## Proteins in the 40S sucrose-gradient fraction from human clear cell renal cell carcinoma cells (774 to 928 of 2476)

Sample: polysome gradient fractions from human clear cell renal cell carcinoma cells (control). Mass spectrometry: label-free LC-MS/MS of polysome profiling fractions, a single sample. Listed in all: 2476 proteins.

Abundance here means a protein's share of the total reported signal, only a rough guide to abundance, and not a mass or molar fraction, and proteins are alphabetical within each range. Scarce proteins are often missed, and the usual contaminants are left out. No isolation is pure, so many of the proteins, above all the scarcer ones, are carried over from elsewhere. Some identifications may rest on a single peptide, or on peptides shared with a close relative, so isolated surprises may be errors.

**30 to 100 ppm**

| gene | protein |
| --- | --- |
| ACAA2 | 3-ketoacyl-CoA thiolase, mitochondrial |
| ANKRD28 | Serine/threonine-protein phosphatase 6 regulatory ankyrin repeat subunit A |
| ANP32A | Acidic leucine-rich nuclear phosphoprotein 32 family member A |
| ANXA1 | Annexin A1 |
| ANXA11 | Annexin A11 |
| ANXA4 | Annexin A4 |
| ARFGEF2 | Brefeldin A-inhibited guanine nucleotide-exchange protein 2 |
| ARGLU1 | Arginine and glutamate-rich protein 1 |
| ASPH | Aspartyl/asparaginyl beta-hydroxylase |
| ATIC | Bifunctional purine biosynthesis protein ATIC |
| ATP6V1B2 | V-type proton ATPase subunit B, brain isoform |
| AZGP1 | Zinc-alpha-2-glycoprotein |
| BZW2 | eIF5-mimic protein 1 |
| CACYBP | Calcyclin-binding protein |
| CHTF18 | Chromosome transmission fidelity protein 18 homolog |
| CKAP4 | Cytoskeleton-associated protein 4 |
| CLASP2 | CLIP-associating protein 2 |
| COPS3 | COP9 signalosome complex subunit 3 |
| CPSF1 | Cleavage and polyadenylation specificity factor subunit 1 |
| CSNK1A1 | Casein kinase I isoform alpha |
| CUL4A | Cullin-4A |
| CYFIP1 | Cytoplasmic FMR1-interacting protein 1 |
| DBT | Lipoamide acyltransferase component of branched-chain alpha-keto acid dehydrogenase complex, mitochondrial |
| DCAF1 | DDB1- and CUL4-associated factor 1 |
| DDX19A | ATP-dependent RNA helicase DDX19A |
| DDX24 | ATP-dependent RNA helicase DDX24 |
| DDX28 | Probable ATP-dependent RNA helicase DDX28 |
| DDX46 | Probable ATP-dependent RNA helicase DDX46 |
| DDX6 | Probable ATP-dependent RNA helicase DDX6 |
| DHCR24 | Delta(24)-sterol reductase |
| DMBT1 | Scavenger receptor cysteine-rich domain-containing protein DMBT1 |
| DPM1 | Dolichol-phosphate mannosyltransferase subunit 1 |
| ECPAS | Proteasome adapter and scaffold protein ECM29 |
| ECT2 | Protein ECT2 |
| EIF2A | Eukaryotic translation initiation factor 2A |
| EPCAM | Epithelial cell adhesion molecule |
| ERAL1 | GTPase Era, mitochondrial |
| FDPS | Farnesyl pyrophosphate synthase |
| FKBP4 | Peptidyl-prolyl cis-trans isomerase FKBP4 |
| FLII | Protein flightless-1 homolog |
| FTL | Ferritin light chain |
| G6PD | Glucose-6-phosphate 1-dehydrogenase |
| GDI2 | Rab GDP dissociation inhibitor beta |
| GGH | Gamma-glutamyl hydrolase |
| GLO1 | Lactoylglutathione lyase |
| GSR | Glutathione reductase, mitochondrial |
| GTF3C1 | General transcription factor 3C polypeptide 1 |
| GTF3C2 | General transcription factor 3C polypeptide 2 |
| GTF3C3 | General transcription factor 3C polypeptide 3 |
| HABP2 | Factor VII-activating protease |
| HACD2 | Very-long-chain (3R)-3-hydroxyacyl-CoA dehydratase 2 |
| HNRNPF | Heterogeneous nuclear ribonucleoprotein F |
| HP1BP3 | Heterochromatin protein 1-binding protein 3 |
| IGF2BP2 | Insulin-like growth factor 2 mRNA-binding protein 2 |
| IGF2R | Cation-independent mannose-6-phosphate receptor |
| ILVBL | 2-hydroxyacyl-CoA lyase 2 |
| KGD4 | Alpha-ketoglutarate dehydrogenase component 4 |
| LACTB | Serine beta-lactamase-like protein LACTB, mitochondrial |
| LAP3 | Cytosol aminopeptidase |
| LRRC47 | Leucine-rich repeat-containing protein 47 |
| LRRC59 | Leucine-rich repeat-containing protein 59 |
| LRRFIP1 | Leucine-rich repeat flightless-interacting protein 1 |
| LTN1 | E3 ubiquitin-protein ligase listerin |
| LUC7L3 | Luc7-like protein 3 |
| LUZP1 | Leucine zipper protein 1 |
| MBOAT7 | Membrane-bound acylglycerophosphatidylinositol O-acyltransferase MBOAT7 |
| MCM3 | DNA replication licensing factor MCM3 |
| MLEC | Malectin |
| MRE11 | Double-strand break repair protein MRE11 |
| MRPL42 | Large ribosomal subunit protein mL42 |
| MRPS12 | Small ribosomal subunit protein uS12m |
| MRPS17 | Small ribosomal subunit protein uS17m |
| MT-ND5 | NADH-ubiquinone oxidoreductase chain 5 |
| MTA2 | Metastasis-associated protein MTA2 |
| MTDH | Protein LYRIC |
| MTERF4 | Transcription termination factor 4, mitochondrial |
| MYCBP2 | E3 ubiquitin-protein ligase MYCBP2 |
| NASP | Nuclear autoantigenic sperm protein |
| NCAPG2 | Condensin-2 complex subunit G2 |
| NDUFB6 | NADH dehydrogenase [ubiquinone] 1 beta subcomplex subunit 6 |
| NDUFC2 | NADH dehydrogenase [ubiquinone] 1 subunit C2 |
| NDUFS8 | NADH dehydrogenase [ubiquinone] iron-sulfur protein 8, mitochondrial |
| NSUN2 | RNA cytosine C(5)-methyltransferase NSUN2 |
| NUDC | Nuclear migration protein nudC |
| OSBPL8 | Oxysterol-binding protein-related protein 8 |
| PCBP2 | Poly(rC)-binding protein 2 |
| PCID2 | PCI domain-containing protein 2 |
| PCNA | Proliferating cell nuclear antigen |
| PDAP1 | 28 kDa heat- and acid-stable phosphoprotein |
| PDCD6IP | Programmed cell death 6-interacting protein |
| PELP1 | Proline-, glutamic acid- and leucine-rich protein 1 |
| PGD | 6-phosphogluconate dehydrogenase, decarboxylating |
| POP1 | Ribonucleases P/MRP protein subunit POP1 |
| POTEE | POTE ankyrin domain family member E |
| PPP2CA | Serine/threonine-protein phosphatase 2A catalytic subunit alpha isoform |
| PPP2R1A | Serine/threonine-protein phosphatase 2A 65 kDa regulatory subunit A alpha isoform |
| PRKAR2A | cAMP-dependent protein kinase type II-alpha regulatory subunit |
| PRMT1 | Protein arginine N-methyltransferase 1 |
| PRPF40A | Pre-mRNA-processing factor 40 homolog A |
| PRPS2 | Ribose-phosphate pyrophosphokinase 2 |
| PSMD10 | 26S proteasome non-ATPase regulatory subunit 10 |
| PTGES3 | Prostaglandin E synthase 3 |
| RAB11B | Ras-related protein Rab-11B |
| RAD23B | UV excision repair protein RAD23 homolog B |
| RBM25 | RNA-binding protein 25 |
| RBM28 | RNA-binding protein 28 |
| RBM39 | RNA-binding protein 39 |
| RFC1 | Replication factor C subunit 1 |
| RFC2 | Replication factor C subunit 2 |
| RIOK1 | Serine/threonine-protein kinase RIO1 |
| RPL15 | Large ribosomal subunit protein eL15 |
| RPL18 | Large ribosomal subunit protein eL18 |
| RTN4 | Reticulon-4 |
| S100P | Protein S100-P |
| SDHA | Succinate dehydrogenase [ubiquinone] flavoprotein subunit, mitochondrial |
| SEC13 | Protein SEC13 homolog |
| SEPTIN2 | Septin-2 |
| SEPTIN7 | Septin-7 |
| SF3A2 | Splicing factor 3A subunit 2 |
| SF3B6 | Splicing factor 3B subunit 6 |
| SFXN1 | Sideroflexin-1 |
| SGPL1 | Sphingosine-1-phosphate lyase 1 |
| SLC25A13 | Electrogenic aspartate/glutamate antiporter SLC25A13, mitochondrial |
| SMARCC2 | SWI/SNF complex subunit SMARCC2 |
| SMC3 | Structural maintenance of chromosomes protein 3 |
| SMG1 | Serine/threonine-protein kinase SMG1 |
| SMN1 | Survival motor neuron protein |
| SQOR | Sulfide:quinone oxidoreductase, mitochondrial |
| SRP9 | Signal recognition particle 9 kDa protein |
| SRPRB | Signal recognition particle receptor subunit beta |
| SRSF11 | Serine/arginine-rich splicing factor 11 |
| SRSF5 | Serine/arginine-rich splicing factor 5 |
| SURF4 | Surfeit locus protein 4 |
| TBCA | Tubulin-specific chaperone A |
| TFB1M | Dimethyladenosine transferase 1, mitochondrial |
| THOC6 | THO complex subunit 6 |
| TLN1 | Talin-1 |
| TM4SF1 | Transmembrane 4 L6 family member 1 |
| TMED10 | Transmembrane emp24 domain-containing protein 10 |
| TPM3 | Tropomyosin alpha-3 chain |
| TRIP4 | Activating signal cointegrator 1 |
| TRRAP | Transformation/transcription domain-associated protein |
| TWF1 | Twinfilin-1 |
| UBE3C | Ubiquitin-protein ligase E3C |
| UNC45A | Protein unc-45 homolog A |
| UQCRH | Cytochrome b-c1 complex subunit 6, mitochondrial |
| USP14 | Ubiquitin carboxyl-terminal hydrolase 14 |
| VAC14 | Protein VAC14 homolog |
| VPS52 | Vacuolar protein sorting-associated protein 52 homolog |
| WDR33 | pre-mRNA 3' end processing protein WDR33 |
| WDR77 | Methylosome protein WDR77 |
| YARS1 | Tyrosine--tRNA ligase, cytoplasmic |
| YBX3 | Y-box-binding protein 3 |
| YTHDF2 | YTH domain-containing family protein 2 |
| ZW10 | Centromere/kinetochore protein zw10 homolog |